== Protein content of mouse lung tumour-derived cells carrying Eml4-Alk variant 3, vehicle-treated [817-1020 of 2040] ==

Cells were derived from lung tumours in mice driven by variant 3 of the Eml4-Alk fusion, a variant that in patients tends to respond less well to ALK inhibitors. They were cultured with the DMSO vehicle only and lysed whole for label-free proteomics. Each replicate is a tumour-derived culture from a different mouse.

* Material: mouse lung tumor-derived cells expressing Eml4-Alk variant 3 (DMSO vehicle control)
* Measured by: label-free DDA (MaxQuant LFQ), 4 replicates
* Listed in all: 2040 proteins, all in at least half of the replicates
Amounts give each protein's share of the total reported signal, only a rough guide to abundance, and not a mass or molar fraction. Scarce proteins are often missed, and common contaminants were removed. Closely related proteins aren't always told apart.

* Shmt1, Serine hydroxymethyltransferase, cytosolic; 120 ppm
* Golim4, Golgi integral membrane protein 4; 120 ppm
* Ptges3, Prostaglandin E synthase 3; 120 ppm
* Itga6, Integrin alpha-6; 120 ppm
* Hcfc1, Host cell factor 1; 120 ppm
* Khdrbs1, KH domain-containing, RNA-binding, signal transduction-associated protein 1; 120 ppm
* Ssrp1, FACT complex subunit SSRP1; 120 ppm
* Snrnp40, U5 small nuclear ribonucleoprotein 40 kDa protein; 120 ppm
* Ywhaq, 14-3-3 protein theta; 120 ppm, found in 3 of 4
* Nufip2, FMR1-interacting protein NUFIP2; 120 ppm
* Q9CWU4, UPF0690 protein C1orf52 homolog; 120 ppm
* Tnpo1, Transportin-1; 120 ppm
* Cpne3, Copine-3; 120 ppm
* Pes1, Pescadillo homolog; 120 ppm
* Ipo9, Importin-9; 120 ppm
* Xpnpep1, Xaa-Pro aminopeptidase 1; 120 ppm
* Acot9/Acot10, Acyl-coenzyme A thioesterase 9, mitochondrial; 120 ppm
* Ewsr1, RNA-binding protein EWS; 120 ppm
* Rcc1, Regulator of chromosome condensation; 120 ppm
* Kif23, Kinesin-like protein KIF23; 120 ppm
* Ddx39a, ATP-dependent RNA helicase DDX39A; 110 ppm, found in 3 of 4
* Vasp, Vasodilator-stimulated phosphoprotein; 110 ppm
* H2az2/H2az1, Histone H2A.V; 110 ppm, found in 2 of 4
* Plaa, Phospholipase A-2-activating protein; 110 ppm
* Tomm70, Mitochondrial import receptor subunit TOM70; 110 ppm
* Rrm2, Ribonucleoside-diphosphate reductase subunit M2; 110 ppm
* Dkc1, H/ACA ribonucleoprotein complex subunit DKC1; 110 ppm
* Bin1, Myc box-dependent-interacting protein 1; 110 ppm
* Fau, Ubiquitin-like FUBI-ribosomal protein eS30 fusion protein; 110 ppm
* Psmb2, Proteasome subunit beta type-2; 110 ppm
* Lman1, Protein ERGIC-53; 110 ppm, found in 3 of 4
* Suclg1, Succinate--CoA ligase [ADP/GDP-forming] subunit alpha, mitochondrial; 110 ppm
* Plod3, Multifunctional procollagen lysine hydroxylase and glycosyltransferase LH3; 110 ppm
* Kpna4, Importin subunit alpha-3; 110 ppm
* Srrm1, Serine/arginine repetitive matrix protein 1; 110 ppm
* Aacs, Acetoacetyl-CoA synthetase; 110 ppm
* Cyrib, CYFIP-related Rac1 interactor B; 110 ppm
* Cul4b, Cullin-4B; 110 ppm
* Snrpd2, Small nuclear ribonucleoprotein Sm D2; 110 ppm, found in 3 of 4
* Apex1, DNA repair nuclease/redox regulator APEX1; 110 ppm
* Ap2m1, AP-2 complex subunit mu; 110 ppm
* Fkbp3, Peptidyl-prolyl cis-trans isomerase FKBP3; 110 ppm
* Ehd2, EH domain-containing protein 2; 110 ppm
* Pitpnb, Phosphatidylinositol transfer protein beta isoform; 110 ppm, found in 3 of 4
* Dnaja1, DnaJ homolog subfamily A member 1; 110 ppm
* Cdh17, Cadherin-17; 110 ppm, found in 2 of 4
* Sh3pxd2b, SH3 and PX domain-containing protein 2B; 110 ppm
* Vdac3, Non-selective voltage-gated ion channel VDAC3; 110 ppm
* Acin1, Apoptotic chromatin condensation inducer in the nucleus; 110 ppm
* Pura, Transcriptional activator protein Pur-alpha; 110 ppm, found in 3 of 4
* Cyc1, Cytochrome c1, heme protein, mitochondrial; 100 ppm
* Mtch2, Mitochondrial carrier homolog 2; 100 ppm
* Ddx27, Probable ATP-dependent RNA helicase DDX27; 100 ppm
* Dnpep, Aspartyl aminopeptidase; 100 ppm
* Wdr43, WD repeat-containing protein 43; 100 ppm
* Tcea1, Transcription elongation factor A protein 1; 100 ppm
* Lima1, LIM domain and actin-binding protein 1; 100 ppm
* Psph, Phosphoserine phosphatase; 100 ppm
* Pop1, Processing of precursor 1, ribonuclease P/MRP family, (S. cerevisiae); 100 ppm
* Magoh, Protein mago nashi homolog; 100 ppm, found in 3 of 4
* Huwe1, E3 ubiquitin-protein ligase HUWE1; 100 ppm
* Gfpt1, Glutamine--fructose-6-phosphate aminotransferase [isomerizing] 1; 100 ppm
* Plin3, Perilipin-3; 100 ppm
* Acsl4, Long-chain-fatty-acid--CoA ligase 4; 100 ppm
* Itpr3, Inositol 1,4,5-trisphosphate-gated calcium channel ITPR3; 100 ppm
* Anxa7, Annexin A7; 100 ppm
* Rps6ka3, Ribosomal protein S6 kinase alpha-3; 100 ppm
* Mydgf, Myeloid-derived growth factor; 100 ppm
* Fxr2, RNA-binding protein FXR2; 100 ppm
* Hnrnpr, Heterogeneous nuclear ribonucleoprotein Q; 100 ppm
* Cd44, CD44 antigen; 100 ppm, found in 2 of 4
* Bysl, Bystin; 100 ppm
* Flii, Protein flightless-1 homolog; 100 ppm
* Otub1, Ubiquitin thioesterase OTUB1; 100 ppm
* Actl6a, Actin-like protein 6A; 100 ppm
* Get3, ATPase GET3; 100 ppm
* Alcam, CD166 antigen; 99 ppm
* Chordc1, Cysteine and histidine-rich domain-containing protein 1; 99 ppm, found in 3 of 4
* Ube2n, Ubiquitin-conjugating enzyme E2 N; 99 ppm, found in 3 of 4
* Dnm1l, Dynamin-1-like protein; 99 ppm
* Cdh1, Cadherin-1; 99 ppm
* Afdn, Afadin; 99 ppm
* Gtf2f1, General transcription factor IIF subunit 1; 99 ppm
* Acaca, Acetyl-CoA carboxylase 1; 98 ppm
* Rbm25, RNA-binding protein 25; 98 ppm
* Dpysl3, Dihydropyrimidinase-related protein 3; 98 ppm, found in 3 of 4
* Clic4, Chloride intracellular channel protein 4; 98 ppm, found in 3 of 4
* Cyfip1, Cytoplasmic FMR1-interacting protein 1; 97 ppm
* Polr2a, DNA-directed RNA polymerase II subunit RPB1; 97 ppm
* Scamp3, Secretory carrier-associated membrane protein 3; 97 ppm
* Sec62, Translocation protein SEC62; 97 ppm
* Sf1, Splicing factor 1; 97 ppm
* Zc3hav1, Zinc finger CCCH-type antiviral protein 1; 97 ppm
* Mtrex, Exosome RNA helicase MTR4; 96 ppm
* Cat, Catalase; 96 ppm
* Srsf11, Serine and arginine-rich splicing factor 11; 96 ppm
* Gclc, Glutamate--cysteine ligase catalytic subunit; 96 ppm, found in 3 of 4
* Far1, Fatty acyl-CoA reductase 1; 96 ppm
* Myg1, MYG1 exonuclease; 95 ppm
* Tra2a, Transformer-2 protein homolog alpha; 95 ppm, found in 3 of 4
* Rrp9, U3 small nucleolar RNA-interacting protein 2; 95 ppm
* Rrp12, RRP12-like protein; 95 ppm
* Naa10, N-alpha-acetyltransferase 10; 95 ppm
* Wdr12, Ribosome biogenesis protein WDR12; 94 ppm
* Ssr1, Translocon-associated protein subunit alpha; 94 ppm
* Snrpa, U1 small nuclear ribonucleoprotein A; 94 ppm, found in 3 of 4
* Bzw2, eIF5-mimic protein 1; 94 ppm
* Tcerg1, Transcription elongation regulator 1; 94 ppm
* Vps29, Vacuolar protein sorting-associated protein 29; 93 ppm
* Hk2, Hexokinase-2; 93 ppm
* Tpm4, Tropomyosin alpha-4 chain; 92 ppm
* Larp7, La-related protein 7; 92 ppm
* Cdv3, Protein CDV3; 91 ppm
* Hnrnpul2, Heterogeneous nuclear ribonucleoprotein U-like protein 2; 91 ppm
* Cops3, COP9 signalosome complex subunit 3; 91 ppm, found in 3 of 4
* Stom, Stomatin; 91 ppm
* Gclm, Glutamate--cysteine ligase regulatory subunit; 90 ppm, found in 3 of 4
* Memo1, Protein MEMO1; 90 ppm
* Nup50, Nuclear pore complex protein Nup50; 89 ppm
* Timm50, Mitochondrial import inner membrane translocase subunit TIM50; 89 ppm
* Snrpd1, Small nuclear ribonucleoprotein Sm D1; 89 ppm, found in 2 of 4
* Uggt1, UDP-glucose:glycoprotein glucosyltransferase 1; 89 ppm, found in 3 of 4
* Prmt5, Protein arginine N-methyltransferase 5; 88 ppm
* Snap23, Synaptosomal-associated protein 23; 88 ppm
* Ubr4, E3 ubiquitin-protein ligase UBR4; 88 ppm
* Prcc, Papillary Renal Cell carcinoma (Translocation-associated); 87 ppm
* Ndufv1, NADH dehydrogenase [ubiquinone] flavoprotein 1, mitochondrial; 87 ppm
* Drg2, Developmentally-regulated GTP-binding protein 2; 87 ppm
* Max, Protein max; 87 ppm
* Snw1, SNW domain-containing protein 1; 87 ppm
* Farsa, Phenylalanine--tRNA ligase alpha subunit; 86 ppm
* Eif3j2/Eif3j1, Eukaryotic translation initiation factor 3 subunit J-B; 86 ppm, found in 3 of 4
* S100a11, Protein S100-A11; 86 ppm
* Atp5po, ATP synthase peripheral stalk subunit OSCP, mitochondrial; 86 ppm
* Cox4i1, Cytochrome c oxidase subunit 4 isoform 1, mitochondrial; 85 ppm
* Wasf2, Actin-binding protein WASF2; 85 ppm
* Ecpas, Proteasome adapter and scaffold protein ECM29; 85 ppm
* Zc3h15, Zinc finger CCCH domain-containing protein 15; 85 ppm, found in 3 of 4
* Cotl1, Coactosin-like protein; 85 ppm, found in 2 of 4
* U2af2, Splicing factor U2AF 65 kDa subunit; 85 ppm
* Myo1e, Unconventional myosin-Ie; 85 ppm
* Atp6v1b2, V-type proton ATPase subunit B, brain isoform; 84 ppm
* Map2k2, Dual specificity mitogen-activated protein kinase kinase 2; 84 ppm
* Pum3, Pumilio homolog 3; 84 ppm
* Tmx3, Protein disulfide-isomerase TMX3; 83 ppm, found in 3 of 4
* Tsn, Translin; 83 ppm
* Pdxdc1, Pyridoxal-dependent decarboxylase domain-containing protein 1; 83 ppm
* Pycr2, Pyrroline-5-carboxylate reductase 2; 83 ppm
* Rab18, Ras-related protein Rab-18; 83 ppm
* Sugt1, Protein SGT1 homolog; 82 ppm
* Psmb7, Proteasome subunit beta type-7; 82 ppm, found in 3 of 4
* Dnajc2, DnaJ homolog subfamily C member 2; 82 ppm
* Hp1bp3, Heterochromatin protein 1-binding protein 3; 81 ppm
* Sh3kbp1, SH3 domain-containing kinase-binding protein 1; 81 ppm
* Bax, Apoptosis regulator BAX; 81 ppm
* Gnas, Guanine nucleotide-binding protein G(s) subunit alpha isoforms short; 81 ppm
* Hnrnpdl, Heterogeneous nuclear ribonucleoprotein D-like; 81 ppm
* Spr, Sepiapterin reductase; 81 ppm
* Smu1, WD40 repeat-containing protein SMU1; 81 ppm
* Eif3m, Eukaryotic translation initiation factor 3 subunit M; 81 ppm, found in 3 of 4
* Luc7l3, Luc7-like protein 3; 80 ppm
* Ccdc47, PAT complex subunit CCDC47; 80 ppm
* Fdps, Farnesyl pyrophosphate synthase; 80 ppm
* Atp5pd, ATP synthase peripheral stalk subunit d, mitochondrial; 80 ppm
* Nup133, Nuclear pore complex protein Nup133; 80 ppm
* Rala, Ras-related protein Ral-A; 80 ppm
* Ahcyl1, S-adenosylhomocysteine hydrolase-like protein 1; 80 ppm
* Ampd2, AMP deaminase 2; 80 ppm
* Trnt1, CCA tRNA nucleotidyltransferase 1, mitochondrial; 80 ppm
* Txndc17, Thioredoxin domain-containing protein 17; 79 ppm
* Ripk3, Receptor-interacting serine/threonine-protein kinase 3; 79 ppm
* Srp68, Signal recognition particle subunit SRP68; 79 ppm
* Ncapd2, Condensin complex subunit 1; 79 ppm
* Atxn2, Ataxin-2; 79 ppm
* Son, Protein SON; 79 ppm
* Srprb, Signal recognition particle receptor subunit beta; 79 ppm
* Hspa14, Heat shock 70 kDa protein 14; 79 ppm
* Dnaja2, DnaJ homolog subfamily A member 2; 78 ppm
* Lta4h, Leukotriene A-4 hydrolase; 78 ppm
* Brix1, Ribosome biogenesis protein BRX1 homolog; 78 ppm, found in 3 of 4
* Htra1, Serine protease HTRA1; 78 ppm
* Ubap2, Ubiquitin-associated protein 2; 78 ppm
* Rai14, Ankycorbin; 78 ppm
* Ddx42, ATP-dependent RNA helicase DDX42; 78 ppm
* Wasl, Actin nucleation-promoting factor WASL; 78 ppm
* Pycr3, Pyrroline-5-carboxylate reductase 3; 78 ppm
* Eif4e, Eukaryotic translation initiation factor 4E; 78 ppm, found in 3 of 4
* Heatr1, HEAT repeat-containing protein 1; 77 ppm
* Ubtf, Nucleolar transcription factor 1; 77 ppm, found in 3 of 4
* Cul1, Cullin-1; 77 ppm
* Rrs1, Ribosome biogenesis regulatory protein homolog; 77 ppm
* Usp9x, Ubiquitin carboxyl-terminal hydrolase 9X; 77 ppm
* Colgalt1, Procollagen galactosyltransferase 1; 77 ppm
* Nup205, Nucleoporin 205; 76 ppm
* Slc25a11, Mitochondrial 2-oxoglutarate/malate carrier protein; 76 ppm
* Ilk, Scaffold protein ILK; 76 ppm
* Acads, Short-chain specific acyl-CoA dehydrogenase, mitochondrial; 76 ppm
* Fen1, Flap endonuclease 1; 76 ppm
* Copz1, Coatomer subunit zeta-1; 76 ppm
* Prpf4, U4/U6 small nuclear ribonucleoprotein Prp4; 76 ppm
* Samhd1, Deoxynucleoside triphosphate triphosphohydrolase SAMHD1; 76 ppm
* Basp1, Brain acid soluble protein 1; 76 ppm
* Celf1, CUGBP Elav-like family member 1; 75 ppm
* Stt3a, Dolichyl-diphosphooligosaccharide--protein glycosyltransferase subunit STT3A; 75 ppm